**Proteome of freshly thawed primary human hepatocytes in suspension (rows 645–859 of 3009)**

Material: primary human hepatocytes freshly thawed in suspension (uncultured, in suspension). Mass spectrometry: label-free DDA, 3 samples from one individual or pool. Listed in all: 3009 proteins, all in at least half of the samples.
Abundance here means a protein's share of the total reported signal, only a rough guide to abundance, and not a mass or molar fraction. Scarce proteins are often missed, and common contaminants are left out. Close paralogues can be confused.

Symbol,Protein,Amount (%)
MGST2,Microsomal glutathione S-transferase 2,0.023
PMPCA,Mitochondrial-processing peptidase subunit alpha,0.023
FGG,Fibrinogen gamma chain,0.023
PNP,Purine nucleoside phosphorylase,0.023
YWHAQ,14-3-3 protein theta,0.023
SLC33A1,Acetyl-coenzyme A transporter 1,0.023
EIF6,Eukaryotic translation initiation factor 6,0.023
NBAS,NBAS subunit of NRZ tethering complex,0.023
AKR7A2,Aflatoxin B1 aldehyde reductase member 2,0.023
RTN3,Reticulon-3,0.023
TTR,Transthyretin,0.023
LTA4H,Leukotriene A-4 hydrolase,0.023
CCT4,T-complex protein 1 subunit delta,0.022
SEC31A,Protein transport protein Sec31A,0.022
UBE2N,Ubiquitin-conjugating enzyme E2 N,0.022
NONO,Non-POU domain-containing octamer-binding protein,0.022
DNPEP,Aspartyl aminopeptidase,0.022
DDX17,Probable ATP-dependent RNA helicase DDX17,0.022
PAICS,Bifunctional phosphoribosylaminoimidazole carboxylase/phosphoribosylaminoimidazole succinocarboxamide synthetase,0.022
GALM,Galactose mutarotase,0.022
RPS23,Small ribosomal subunit protein uS12,0.022
CYCS,Cytochrome c,0.022
MACROH2A1,Core histone macro-H2A.1,0.022
TMT1B,Thiol S-methyltransferase TMT1B,0.022
EPS8L2,Epidermal growth factor receptor kinase substrate 8-like protein 2,0.022
ATP5MK,"ATP synthase F(0) complex subunit k, mitochondrial",0.022
PABPC1/PABPC3,Polyadenylate-binding protein 1,0.022
ERH,Enhancer of rudimentary homolog,0.021
LONP1,"Lon protease homolog, mitochondrial",0.021
SUOX,"Sulfite oxidase, mitochondrial",0.021
ATP5PF,"ATP synthase peripheral stalk subunit F6, mitochondrial",0.021
TIMM13,Mitochondrial import inner membrane translocase subunit Tim13,0.021
PSMA1,Proteasome subunit alpha type-1,0.021
GCSH,"Glycine cleavage system H protein, mitochondrial",0.021
HNRNPM,Heterogeneous nuclear ribonucleoprotein M,0.021
UQCR10,Cytochrome b-c1 complex subunit 9,0.021
SCD,Stearoyl-CoA desaturase,0.021
ACTN1,Alpha-actinin-1,0.021
HYOU1,Hypoxia up-regulated protein 1,0.021
C8orf82,UPF0598 protein C8orf82,0.021
GCLC,Glutamate--cysteine ligase catalytic subunit,0.021
MSRA,Mitochondrial peptide methionine sulfoxide reductase,0.021
PLEC,Plectin,0.021
APOA1,Apolipoprotein A-I,0.021
CBR4,3-oxoacyl-[acyl-carrier-protein] reductase,0.021
MGST3,"Glutathione S-transferase 3, mitochondrial",0.021
PCBP2,Poly(rC)-binding protein 2,0.021
REEP5,Receptor expression-enhancing protein 5,0.021
ANP32A,Acidic leucine-rich nuclear phosphoprotein 32 family member A,0.021
VAPA,Vesicle-associated membrane protein-associated protein A,0.021
CAPN1,Calpain-1 catalytic subunit,0.021
PA2G4,Proliferation-associated protein 2G4,0.021
ATP1A1,Sodium/potassium-transporting ATPase subunit alpha-1,0.021
AGK,"Acylglycerol kinase, mitochondrial",0.021
RPS11,Small ribosomal subunit protein uS17,0.021
PON3,Serum paraoxonase/lactonase 3,0.02
COPB1,Coatomer subunit beta,0.02
HNRNPH1,Heterogeneous nuclear ribonucleoprotein H,0.02
SLC25A42,Mitochondrial coenzyme A transporter SLC25A42,0.02
XRCC6,X-ray repair cross-complementing protein 6,0.02
CAP1,Adenylyl cyclase-associated protein 1,0.02
GUSB,Beta-glucuronidase,0.02
CAND1,Cullin-associated NEDD8-dissociated protein 1,0.02
GLOD4,Glyoxalase domain-containing protein 4,0.02
FGA,Fibrinogen alpha chain,0.02
RPL29,Large ribosomal subunit protein eL29,0.02
IMMT,MICOS complex subunit MIC60,0.02
IARS2,"Isoleucine--tRNA ligase, mitochondrial",0.02
UBE2D3/UBE2D2,Ubiquitin-conjugating enzyme E2 D3,0.02
LASP1,LIM and SH3 domain protein 1,0.02
PRKDC,DNA-dependent protein kinase catalytic subunit,0.02
WDR1,WD repeat-containing protein 1,0.02
KYNU,Kynureninase,0.02
AK1,Adenylate kinase isoenzyme 1,0.02
AP2A2,AP-2 complex subunit alpha-2,0.02
BBOX1,Gamma-butyrobetaine dioxygenase,0.02
LSS,Lanosterol synthase,0.02
RPL24,Large ribosomal subunit protein eL24,0.02
HNRNPL,Heterogeneous nuclear ribonucleoprotein L,0.02
RAN,GTP-binding nuclear protein Ran,0.02
APEX1,DNA repair nuclease/redox regulator APEX1,0.019
TCP1,T-complex protein 1 subunit alpha,0.019
STT3A,Dolichyl-diphosphooligosaccharide--protein glycosyltransferase subunit STT3A,0.019
ANPEP,Aminopeptidase N,0.019
MYDGF,Myeloid-derived growth factor,0.019
CCT3,T-complex protein 1 subunit gamma,0.019
LAMP1,Lysosome-associated membrane glycoprotein 1,0.019
RAB10,Ras-related protein Rab-10,0.019
RAB14,Ras-related protein Rab-14,0.019
PDIA5,Protein disulfide-isomerase A5,0.019
CPPED1,Serine/threonine-protein phosphatase CPPED1,0.019
UQCRB,Cytochrome b-c1 complex subunit 7,0.019
CYC1,"Cytochrome c1, heme protein, mitochondrial",0.019
VAPB,Vesicle-associated membrane protein-associated protein B/C,0.019
HEBP2,Heme-binding protein 2,0.019
CCT8,T-complex protein 1 subunit theta,0.019
MAGOH/MAGOHB,Protein mago nashi homolog,0.019
PDLIM5,PDZ and LIM domain protein 5,0.019
AP1B1,AP-1 complex subunit beta-1,0.019
EIF3C/EIF3CL,Eukaryotic translation initiation factor 3 subunit C,0.019
RPL38,Large ribosomal subunit protein eL38,0.019
HSD17B11,Estradiol 17-beta-dehydrogenase 11,0.019
NDUFA13,NADH dehydrogenase [ubiquinone] 1 alpha subcomplex subunit 13,0.019
NUTF2,Nuclear transport factor 2,0.019
PSMB8,Proteasome subunit beta type-8,0.019
SEC61A1,Protein transport protein Sec61 subunit alpha isoform 1,0.019
OCIAD2,OCIA domain-containing protein 2,0.019
PSMD1,26S proteasome non-ATPase regulatory subunit 1,0.019
GGACT,Gamma-glutamylaminecyclotransferase,0.019
HNRNPR,Heterogeneous nuclear ribonucleoprotein R,0.019
ARF6,ADP-ribosylation factor 6,0.019
DHRS7,Dehydrogenase/reductase SDR family member 7,0.018
AHNAK,Neuroblast differentiation-associated protein AHNAK,0.018
AIG1,Androgen-induced gene 1 protein,0.018
DBT,"Lipoamide acyltransferase component of branched-chain alpha-keto acid dehydrogenase complex, mitochondrial",0.018
MLYCD,"Malonyl-CoA decarboxylase, mitochondrial",0.018
NSDHL,"Sterol-4-alpha-carboxylate 3-dehydrogenase, decarboxylating",0.018
TMBIM6,Bax inhibitor 1,0.018
DNAJA3,"DnaJ homolog subfamily A member 3, mitochondrial",0.018
PSMD8,26S proteasome non-ATPase regulatory subunit 8,0.018
RPS21,Small ribosomal subunit protein eS21,0.018
NDUFS4,"NADH dehydrogenase [ubiquinone] iron-sulfur protein 4, mitochondrial",0.018
PDXK,Pyridoxal kinase,0.018
PRKAG1,5'-AMP-activated protein kinase subunit gamma-1,0.018
LYPLA1,Acyl-protein thioesterase 1,0.018
RNH1,Ribonuclease inhibitor,0.018
PSMB6,Proteasome subunit beta type-6,0.018
XRCC5,X-ray repair cross-complementing protein 5,0.018
UFM1,Ubiquitin-fold modifier 1,0.018
TOLLIP,Toll-interacting protein,0.018
HSD17B12,Very-long-chain 3-oxoacyl-CoA reductase,0.018
SERPINA1,Alpha-1-antitrypsin,0.018
FKBP3,Peptidyl-prolyl cis-trans isomerase FKBP3,0.018
SCARB2,Lysosome membrane protein 2,0.018
IDI1,Isopentenyl-diphosphate Delta-isomerase 1,0.018
SUB1,Activated RNA polymerase II transcriptional coactivator p15,0.018
PLEKHA6,Pleckstrin homology domain-containing family A member 6,0.018
SELENOO,"Protein adenylyltransferase SelO, mitochondrial",0.018
DAO,D-amino-acid oxidase,0.018
OGDH,2-oxoglutarate dehydrogenase complex component E1,0.018
TECR,Very-long-chain enoyl-CoA reductase,0.018
GDA,Guanine deaminase,0.018
SLC25A11,Mitochondrial 2-oxoglutarate/malate carrier protein,0.018
COPE,Coatomer subunit epsilon,0.018
NDUFA5,NADH dehydrogenase [ubiquinone] 1 alpha subcomplex subunit 5,0.018
MOGS,Mannosyl-oligosaccharide glucosidase,0.018
FIS1,Mitochondrial fission 1 protein,0.018
ACSM3,"Acyl-coenzyme A synthetase ACSM3, mitochondrial",0.017
SRSF5,Serine/arginine-rich splicing factor 5,0.017
COX6B1,Cytochrome c oxidase subunit 6B1,0.017
UGT1A9/UGT1A8/UGT1A10,UDP-glucuronosyltransferase 1A9,0.017
AFMID,Kynurenine formamidase,0.017
RPS27L,Ribosomal protein eS27-like,0.017
MAN2C1,Alpha-mannosidase 2C1,0.017
COPA,Coatomer subunit alpha,0.017
XYLB,Xylulose kinase,0.017
RPL30,Large ribosomal subunit protein eL30,0.017
TXN2,"Thioredoxin, mitochondrial",0.017
CCT7,T-complex protein 1 subunit eta,0.017
CLYBL,"Citramalyl-CoA lyase, mitochondrial",0.017
SORBS2,Sorbin and SH3 domain-containing protein 2,0.017
ORM1,Alpha-1-acid glycoprotein 1,0.017
ARHGDIA,Rho GDP-dissociation inhibitor 1,0.017
ATP6V1B2,"V-type proton ATPase subunit B, brain isoform",0.017
RPL35,Large ribosomal subunit protein uL29,0.017
SLC25A15,Mitochondrial ornithine transporter 1,0.017
RAC1/RAC3,Ras-related C3 botulinum toxin substrate 1,0.017
MTARC1,Mitochondrial amidoxime-reducing component 1,0.017
PSMC3,26S proteasome regulatory subunit 6A,0.017
UBE2L3/UBE2L5,Ubiquitin-conjugating enzyme E2 L3,0.017
CTNNB1,Catenin beta-1,0.017
SEC22B,Vesicle-trafficking protein SEC22b,0.017
KMO,Kynurenine 3-monooxygenase,0.017
SFPQ,"Splicing factor, proline- and glutamine-rich",0.017
FDX1,"Adrenodoxin, mitochondrial",0.017
ARCN1,Coatomer subunit delta,0.017
GGH,Gamma-glutamyl hydrolase,0.017
EIF4A2,Eukaryotic initiation factor 4A-II,0.017
PRKAA1,5'-AMP-activated protein kinase catalytic subunit alpha-1,0.017
MTHFS,5-formyltetrahydrofolate cyclo-ligase,0.016
GLYCTK,Glycerate kinase,0.016
ACTR3,Actin-related protein 3,0.016
NAPRT,Nicotinate phosphoribosyltransferase,0.016
TRAP1,"Heat shock protein 75 kDa, mitochondrial",0.016
CAPZB,F-actin-capping protein subunit beta,0.016
GAA,Lysosomal alpha-glucosidase,0.016
HACD3,Very-long-chain (3R)-3-hydroxyacyl-CoA dehydratase 3,0.016
NUDT6,Nucleoside diphosphate-linked moiety X motif 6,0.016
PGLS,6-phosphogluconolactonase,0.016
LAMP2,Lysosome-associated membrane glycoprotein 2,0.016
TMED2,Transmembrane emp24 domain-containing protein 2,0.016
H6PD,GDH/6PGL endoplasmic bifunctional protein,0.016
LYPLA2,Acyl-protein thioesterase 2,0.016
ASPH,Aspartyl/asparaginyl beta-hydroxylase,0.016
TTC36,Tetratricopeptide repeat protein 36,0.016
TTPA,Alpha-tocopherol transfer protein,0.016
PRPS1,Ribose-phosphate pyrophosphokinase 1,0.016
ECHDC1,Ethylmalonyl-CoA decarboxylase,0.016
HOGA1,"4-hydroxy-2-oxoglutarate aldolase, mitochondrial",0.016
SLC25A4,ADP/ATP translocase 1,0.016
TUBB2B,Tubulin beta-2B chain,0.016
MMAA,"Methylmalonic aciduria type A protein, mitochondrial",0.016
ERLIN2,Erlin-2,0.016
TFG,Protein TFG,0.016
SEPHS2,"Selenide, water dikinase 2",0.016
SCRN2,Secernin-2,0.016
TIMM50,Mitochondrial import inner membrane translocase subunit TIM50,0.016
ERP44,Endoplasmic reticulum resident protein 44,0.015
RANBP1,Ran-specific GTPase-activating protein,0.015
PXMP2,Peroxisomal membrane protein 2,0.015
RPL10,Large ribosomal subunit protein uL16,0.015
NAPA,Alpha-soluble NSF attachment protein,0.015
TARDBP,TAR DNA-binding protein 43,0.015
CTSH,Pro-cathepsin H,0.015
GFM1,"Elongation factor G, mitochondrial",0.015